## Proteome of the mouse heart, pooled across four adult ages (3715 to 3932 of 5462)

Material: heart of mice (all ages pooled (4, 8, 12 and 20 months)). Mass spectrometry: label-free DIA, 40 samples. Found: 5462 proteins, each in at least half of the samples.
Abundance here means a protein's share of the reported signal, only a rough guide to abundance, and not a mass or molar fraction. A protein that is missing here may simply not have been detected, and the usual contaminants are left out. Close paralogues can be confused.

| Gene name | Name | Amount (ppm) | Detected in |
| --- | --- | --- | --- |
| Btd | Biotinidase | 4.6 | 40/40 |
| Daam1 | Disheveled-associated activator of morphogenesis 1 | 4.6 | 40/40 |
| Txlna | Alpha-taxilin | 4.6 | 40/40 |
| Cfhr4 | Complement factor H-related 4 | 4.6 | 40/40 |
| Map2k6 | Dual specificity mitogen-activated protein kinase kinase 6 | 4.6 | 40/40 |
| Ca8 | Carbonic anhydrase-related protein | 4.6 | 40/40 |
| Commd9 | COMM domain-containing protein 9 | 4.6 | 40/40 |
| Dcaf7 | DDB1- and CUL4-associated factor 7 | 4.6 | 40/40 |
| Exoc5 | Exocyst complex component 5 | 4.6 | 40/40 |
| Spon1 | Spondin-1 | 4.6 | 40/40 |
| Rbbp4 | Histone-binding protein RBBP4 | 4.5 | 40/40 |
| Synm | Synemin | 4.5 | 39/40 |
| P10404 | MLV-related proviral Env polyprotein | 4.5 | 34/40 |
| Alg5 | Dolichyl-phosphate beta-glucosyltransferase | 4.5 | 40/40 |
| Il1rap | Interleukin-1 receptor accessory protein | 4.5 | 40/40 |
| Emilin2 | EMILIN-2 | 4.5 | 40/40 |
| Nde1 | Nuclear distribution protein nudE homolog 1 | 4.5 | 40/40 |
| Prps1l1 | Ribose-phosphate diphosphokinase | 4.5 | 32/40 |
| Plvap | Plasmalemma vesicle-associated protein | 4.5 | 40/40 |
| Fkbp15 | FK506-binding protein 15 | 4.5 | 40/40 |
| Naaa | N-acylethanolamine-hydrolyzing acid amidase | 4.5 | 40/40 |
| Tbc1d5 | TBC1 domain family member 5 | 4.5 | 40/40 |
| Cdc5l | Cell division cycle 5-like protein | 4.5 | 40/40 |
| Rgs6 | Regulator of G-protein signaling 6 | 4.5 | 40/40 |
| Trim7 | E3 ubiquitin-protein ligase TRIM7 | 4.5 | 39/40 |
| Ptpn1 | Tyrosine-protein phosphatase non-receptor type 1 | 4.5 | 39/40 |
| Rab3gap2 | Rab3 GTPase-activating protein non-catalytic subunit | 4.5 | 40/40 |
| Rufy3 | Protein RUFY3 | 4.5 | 40/40 |
| Trim47 | E3 ubiquitin-protein ligase TRIM47 | 4.5 | 40/40 |
| Mrm1 | rRNA methyltransferase 1, mitochondrial | 4.5 | 38/40 |
| Appl2 | DCC-interacting protein 13-beta | 4.5 | 40/40 |
| Itga9 | Integrin alpha-9 | 4.5 | 40/40 |
| Osbpl2 | Oxysterol-binding protein-related protein 2 | 4.5 | 40/40 |
| Rela | Transcription factor p65 | 4.5 | 37/40 |
| Ccdc25 | Coiled-coil domain-containing protein 25 | 4.5 | 40/40 |
| Lsp1 | Lymphocyte-specific protein 1 | 4.5 | 40/40 |
| Efnb1 | Ephrin-B1 | 4.5 | 40/40 |
| Znf512 | Zinc finger protein 512 | 4.4 | 40/40 |
| Mark2 | Serine/threonine-protein kinase MARK2 | 4.4 | 40/40 |
| Snrnp40 | U5 small nuclear ribonucleoprotein 40 kDa protein | 4.4 | 40/40 |
| Gtf2a1 | Transcription initiation factor IIA subunit 1 | 4.4 | 37/40 |
| Golt1b | Vesicle transport protein GOT1B | 4.4 | 40/40 |
| Marchf6 | E3 ubiquitin-protein ligase MARCHF6 | 4.4 | 35/40 |
| Nmi | N-myc-interactor | 4.4 | 40/40 |
| Nckap1 | Nck-associated protein 1 | 4.4 | 40/40 |
| Rap1gap2 | Rap1 GTPase-activating protein 2 | 4.4 | 40/40 |
| Gtpbp3 | 5-taurinomethyluridine-[tRNA] synthase subunit GTPB3, mitochondrial | 4.4 | 40/40 |
| Ermp1 | Endoplasmic reticulum metallopeptidase 1 | 4.4 | 40/40 |
| Efl1 | Elongation factor-like GTPase 1 | 4.4 | 40/40 |
| Ddx21 | Nucleolar RNA helicase 2 | 4.4 | 40/40 |
| Qtrt2 | Queuine tRNA-ribosyltransferase accessory subunit 2 | 4.4 | 40/40 |
| Cherp | Calcium homeostasis endoplasmic reticulum protein | 4.4 | 40/40 |
| Hdac10 | Polyamine deacetylase HDAC10 | 4.4 | 40/40 |
| Itfg1 | T-cell immunomodulatory protein | 4.4 | 40/40 |
| Ifitm2 | Interferon-induced transmembrane protein 2 | 4.4 | 40/40 |
| Tbce | Tubulin-specific chaperone E | 4.4 | 40/40 |
| Col14a1 | Collagen alpha-1(XIV) chain | 4.4 | 40/40 |
| Fam185a | Protein FAM185A | 4.4 | 40/40 |
| Meak7 | MTOR-associated protein MEAK7 | 4.4 | 40/40 |
| U2af1 | Splicing factor U2AF 35 kDa subunit | 4.3 | 40/40 |
| Higd1b | HIG1 domain family member 1B | 4.3 | 38/40 |
| Efnb3 | Ephrin-B3 | 4.3 | 40/40 |
| Tbl1xr1 | F-box-like/WD repeat-containing protein TBL1XR1 | 4.3 | 40/40 |
| Wdr82 | WD repeat-containing protein 82 | 4.3 | 40/40 |
| Sh3tc1 | SH3 domain and tetratricopeptide repeats 1 | 4.3 | 39/40 |
| Sdhaf3 | Succinate dehydrogenase assembly factor 3, mitochondrial | 4.3 | 40/40 |
| Arvcf | Splicing regulator ARVCF | 4.3 | 40/40 |
| Mkrn2 | E3 ubiquitin-protein ligase makorin-2 | 4.3 | 40/40 |
| Bin2 | Bridging integrator 2 | 4.3 | 37/40 |
| Yaf2 | YY1-associated factor 2 | 4.3 | 40/40 |
| Bin1 | Myc box-dependent-interacting protein 1 | 4.3 | 39/40 |
| Nrbp1 | Nuclear receptor-binding protein | 4.3 | 40/40 |
| Igkv2-137 | Immunoglobulin kappa chain variable 2-137 | 4.3 | 36/40 |
| H2-Ab1 | H-2 class II histocompatibility antigen, A beta chain | 4.3 | 40/40 |
| Kpna2 | Importin subunit alpha-1 | 4.3 | 40/40 |
| Tapt1 | Transmembrane anterior posterior transformation protein 1 | 4.3 | 40/40 |
| Dpm3 | Dolichol-phosphate mannosyltransferase subunit 3 | 4.3 | 37/40 |
| Ighv14-2 | Immunoglobulin heavy variable 14-2 | 4.3 | 40/40 |
| Vti1a | Vesicle transport through interaction with t-SNAREs homolog 1A | 4.3 | 40/40 |
| Plod1 | Procollagen-lysine,2-oxoglutarate 5-dioxygenase 1 | 4.3 | 40/40 |
| Hyal2 | Hyaluronidase-2 | 4.3 | 40/40 |
| Polr2h | DNA-directed RNA polymerases I, II, and III subunit RPABC3 | 4.3 | 40/40 |
| Yif1a | Protein YIF1A | 4.3 | 40/40 |
| Ubr1 | E3 ubiquitin-protein ligase UBR1 | 4.3 | 40/40 |
| Golph3 | Golgi phosphoprotein 3 | 4.3 | 40/40 |
| Itgb3 | Integrin beta-3 | 4.3 | 39/40 |
| Ablim3 | Actin-binding LIM protein 3 | 4.3 | 40/40 |
| Exosc2 | Exosome complex component RRP4 | 4.3 | 40/40 |
| Tmem177 | Transmembrane protein 177 | 4.3 | 40/40 |
| Ifi35 | Interferon-induced 35 kDa protein homolog | 4.3 | 40/40 |
| Rnf181 | E3 ubiquitin-protein ligase RNF181 | 4.3 | 40/40 |
| Sft2d2 | Vesicle transport protein SFT2B | 4.3 | 39/40 |
| Gmds | GDP-mannose 4,6 dehydratase | 4.3 | 40/40 |
| Exosc6 | Exosome complex component MTR3 | 4.3 | 40/40 |
| Ngly1 | Peptide-N(4)-(N-acetyl-beta-glucosaminyl)asparagine amidase | 4.3 | 40/40 |
| Hmgcs1 | Hydroxymethylglutaryl-CoA synthase, cytoplasmic | 4.2 | 40/40 |
| Arhgef12 | Rho guanine nucleotide exchange factor 12 | 4.2 | 40/40 |
| Ccar1 | Cell division cycle and apoptosis regulator protein 1 | 4.2 | 40/40 |
| Trip6 | Thyroid receptor-interacting protein 6 | 4.2 | 40/40 |
| Pex7 | Peroxisomal targeting signal 2 receptor | 4.2 | 40/40 |
| Fbxo30 | F-box only protein 30 | 4.2 | 40/40 |
| Ncam1 | Neural cell adhesion molecule 1 | 4.2 | 40/40 |
| Itgb5 | Integrin beta-5 | 4.2 | 40/40 |
| Sumo3 | Small ubiquitin-related modifier 3 | 4.2 | 36/40 |
| Kng2 | HMW kininogen-II | 4.2 | 40/40 |
| Mob1b/Mob1a | MOB kinase activator 1B | 4.2 | 40/40 |
| Cdk4 | Cyclin-dependent kinase 4 | 4.2 | 40/40 |
| Lrrc40 | Leucine-rich repeat-containing protein 40 | 4.2 | 40/40 |
| Bloc1s4 | Biogenesis of lysosome-related organelles complex 1 subunit 4 | 4.2 | 40/40 |
| Sart1 | U4/U6.U5 tri-snRNP-associated protein 1 | 4.2 | 40/40 |
| Zpr1 | Zinc finger protein ZPR1 | 4.2 | 40/40 |
| Sult1a1 | Sulfotransferase 1A1 | 4.2 | 34/40 |
| Myof | Myoferlin | 4.2 | 40/40 |
| Gpaa1 | GPI-anchor transamidase component GPAA1 | 4.2 | 39/40 |
| Ppm1l | Protein phosphatase 1L | 4.2 | 40/40 |
| Mgme1 | Mitochondrial genome maintenance exonuclease 1 | 4.2 | 40/40 |
| Ttc39b | Tetratricopeptide repeat protein 39B | 4.2 | 40/40 |
| Cct6b | T-complex protein 1 subunit zeta-2 | 4.2 | 40/40 |
| Mrpl57 | Large ribosomal subunit protein mL63 | 4.2 | 40/40 |
| Mpdu1 | Mannose-P-dolichol utilization defect 1 protein | 4.2 | 39/40 |
| Phka1 | Phosphorylase b kinase regulatory subunit alpha, skeletal muscle isoform | 4.2 | 40/40 |
| Dph5 | Diphthine methyl ester synthase | 4.2 | 30/40 |
| Plek | Pleckstrin | 4.1 | 39/40 |
| Nup153 | Nuclear pore complex protein Nup153 | 4.1 | 40/40 |
| Gatad2b | Transcriptional repressor p66-beta | 4.1 | 40/40 |
| Slc6a2 | Sodium-dependent noradrenaline transporter | 4.1 | 39/40 |
| S1pr1 | Sphingosine 1-phosphate receptor 1 | 4.1 | 40/40 |
| Gfpt1 | Glutamine--fructose-6-phosphate aminotransferase [isomerizing] 1 | 4.1 | 39/40 |
| Ctnnbl1 | Beta-catenin-like protein 1 | 4.1 | 40/40 |
| Bri3 | Membrane protein BRI3 | 4.1 | 40/40 |
| Dnm3 | Dynamin-3 | 4.1 | 27/40 |
| Slc25a32 | Solute carrier family 25 member 32 | 4.1 | 40/40 |
| Sap18 | Histone deacetylase complex subunit SAP18 | 4.1 | 40/40 |
| Pycr2 | Pyrroline-5-carboxylate reductase 2 | 4.1 | 40/40 |
| Niban1 | Protein Niban 1 | 4.1 | 40/40 |
| Tcof1 | Treacle protein | 4.1 | 40/40 |
| Tbc1d15 | TBC1 domain family member 15 | 4.1 | 40/40 |
| Ralgapb | Ral GTPase-activating protein subunit beta | 4.1 | 40/40 |
| Prcp | Lysosomal Pro-X carboxypeptidase | 4.1 | 33/40 |
| Poglut1 | Protein O-glucosyltransferase 1 | 4.1 | 40/40 |
| Ehmt2 | Histone-lysine N-methyltransferase EHMT2 | 4.1 | 40/40 |
| Gstp2 | Glutathione S-transferase P 2 | 4.1 | 40/40 |
| Igkv9-120 | Immunoglobulin kappa chain variable 9-120 | 4.1 | 33/40 |
| Lifr | Leukemia inhibitory factor receptor | 4.1 | 40/40 |
| Casp7 | Caspase-7 | 4.1 | 39/40 |
| Fhit | Bis(5'-adenosyl)-triphosphatase | 4.1 | 39/40 |
| 2700097O09Rik | RIKEN cDNA 2700097O09 gene | 4.1 | 39/40 |
| Mogs | Mannosyl-oligosaccharide glucosidase | 4.1 | 40/40 |
| D17h6s53e | Uncharacterized protein C6orf47 homolog | 4 | 40/40 |
| Anapc13 | Anaphase-promoting complex subunit 13 | 4 | 38/40 |
| Elovl6 | Very long chain fatty acid elongase 6 | 4 | 39/40 |
| Rfk | Riboflavin kinase | 4 | 31/40 |
| Rimoc1 | RAB7A-interacting MON1-CCZ1 complex subunit 1 | 4 | 40/40 |
| Rnf11 | RING finger protein 11 | 4 | 40/40 |
| Ilvbl | 2-hydroxyacyl-CoA lyase 2 | 4 | 40/40 |
| Amdhd2 | N-acetylglucosamine-6-phosphate deacetylase | 4 | 40/40 |
| Ptbp2 | Polypyrimidine tract-binding protein 2 | 4 | 39/40 |
| Dnm1 | Dynamin-1 | 4 | 38/40 |
| Ctps2 | CTP synthase 2 | 4 | 40/40 |
| Bcas2 | Pre-mRNA-splicing factor SPF27 | 4 | 39/40 |
| Gatd1 | Glutamine amidotransferase-like class 1 domain-containing protein 1 | 4 | 40/40 |
| Atp11a | Phospholipid-transporting ATPase IH | 4 | 40/40 |
| Galnt2 | Polypeptide N-acetylgalactosaminyltransferase 2 | 4 | 40/40 |
| Neurl2 | Neuralized-like protein 2 | 4 | 40/40 |
| Jph1 | Junctophilin-1 | 4 | 40/40 |
| Scgb1a1 | Uteroglobin | 4 | 29/40 |
| Hax1 | HCLS1-associated protein X-1 | 4 | 40/40 |
| Pex3 | Peroxisomal biogenesis factor 3 | 4 | 40/40 |
| Spcs1 | Microsomal signal peptidase 12 kDa subunit | 4 | 38/40 |
| Itpr1 | Inositol 1,4,5-trisphosphate-gated calcium channel ITPR1 | 4 | 40/40 |
| Xrn2 | 5'-3' exoribonuclease 2 | 4 | 40/40 |
| Sel1l | Protein sel-1 homolog 1 | 4 | 40/40 |
| Arhgef2 | Rho guanine nucleotide exchange factor 2 | 4 | 40/40 |
| Chid1 | Chitinase domain-containing protein 1 | 4 | 40/40 |
| Numb | Protein numb homolog | 4 | 40/40 |
| Nefl | Neurofilament light polypeptide | 4 | 40/40 |
| Kif13b | Kinesin family member 13B | 4 | 40/40 |
| Fuca2 | Plasma alpha-L-fucosidase | 3.9 | 40/40 |
| Relch | RAB11-binding protein RELCH | 3.9 | 40/40 |
| Osbpl8 | Oxysterol-binding protein-related protein 8 | 3.9 | 40/40 |
| Brcc3 | Lys-63-specific deubiquitinase BRCC36 | 3.9 | 40/40 |
| Oard1 | ADP-ribose glycohydrolase OARD1 | 3.9 | 40/40 |
| Tmem230 | Transmembrane protein 230 | 3.9 | 40/40 |
| Skic2 | Superkiller complex protein 2 | 3.9 | 40/40 |
| Aamp | Angio-associated migratory protein | 3.9 | 40/40 |
| Arl8a | ADP-ribosylation factor-like protein 8A | 3.9 | 40/40 |
| Thbs4 | Thrombospondin-4 | 3.9 | 39/40 |
| Ufsp1 | Ufm1-specific protease 1 | 3.9 | 40/40 |
| Rcc1l | RCC1-like G exchanging factor-like protein | 3.9 | 40/40 |
| Pgs1 | CDP-diacylglycerol--glycerol-3-phosphate 3-phosphatidyltransferase, mitochondrial | 3.9 | 40/40 |
| Idi1 | Isopentenyl-diphosphate Delta-isomerase 1 | 3.9 | 40/40 |
| Dnajc15 | DnaJ homolog subfamily C member 15 | 3.9 | 39/40 |
| Mtus1 | Microtubule-associated tumor suppressor 1 homolog | 3.9 | 40/40 |
| Gipc1 | PDZ domain-containing protein GIPC1 | 3.9 | 40/40 |
| Magt1 | Dolichyl-diphosphooligosaccharide--protein glycosyltransferase subunit MAGT1 | 3.9 | 40/40 |
| Dera | Deoxyribose-phosphate aldolase | 3.9 | 40/40 |
| Ece1 | Endothelin-converting enzyme 1 | 3.9 | 40/40 |
| Armt1 | Damage-control phosphatase ARMT1 | 3.9 | 40/40 |
| Cyfip1 | Cytoplasmic FMR1-interacting protein 1 | 3.9 | 40/40 |
| Zng1 | Zinc-regulated GTPase metalloprotein activator 1 | 3.9 | 39/40 |
| Exosc8 | Exosome complex component RRP43 | 3.9 | 40/40 |
| Taok1 | Serine/threonine-protein kinase TAO1 | 3.9 | 40/40 |
| Mief1 | Mitochondrial dynamics protein MID51 | 3.9 | 38/40 |
| Mapda | N6-Methyl-AMP deaminase | 3.9 | 40/40 |
| Ube4a | Ubiquitin conjugation factor E4 A | 3.9 | 40/40 |
| Eml4 | Echinoderm microtubule-associated protein-like 4 | 3.9 | 40/40 |
| Cops7b | COP9 signalosome complex subunit 7b | 3.9 | 40/40 |
| Shank3 | SH3 and multiple ankyrin repeat domains protein 3 | 3.8 | 40/40 |
| Usp46 | Ubiquitin carboxyl-terminal hydrolase 46 | 3.8 | 40/40 |
| Cd99l2 | CD99 antigen-like protein 2 | 3.8 | 40/40 |
| Fastkd2 | FAST kinase domain-containing protein 2, mitochondrial | 3.8 | 40/40 |
| Akt1s1 | Proline-rich AKT1 substrate 1 | 3.8 | 39/40 |
| Zfr | Zinc finger RNA-binding protein | 3.8 | 40/40 |
| Trappc2l | Trafficking protein particle complex subunit 2-like protein | 3.8 | 40/40 |
| Rbm38 | RNA-binding protein 38 | 3.8 | 40/40 |
| Myl12b | Myosin regulatory light chain 12B | 3.8 | 39/40 |
| Yipf5 | Protein YIPF5 | 3.8 | 40/40 |
| Cdc23 | Cell division cycle protein 23 homolog | 3.8 | 32/40 |